**Macaca fascicularis CAP1 – Adenylyl cyclase-associated protein 1**

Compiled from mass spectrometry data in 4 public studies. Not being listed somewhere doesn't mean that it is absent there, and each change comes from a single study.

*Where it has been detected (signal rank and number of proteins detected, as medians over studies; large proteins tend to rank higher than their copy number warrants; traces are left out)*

- spinal cord: rank 160 of 5200 (1 study)
- cerebral cortex: rank 220 of 5300 (1 study)
- liver: rank 880 of 4300 (1 study)
- sperm: rank 1000 of 1500 (1 study)

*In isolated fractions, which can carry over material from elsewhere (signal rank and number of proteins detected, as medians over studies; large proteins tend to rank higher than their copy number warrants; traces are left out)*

- cerebral cortex, synaptosomes: rank 280 of 7900 (1 study)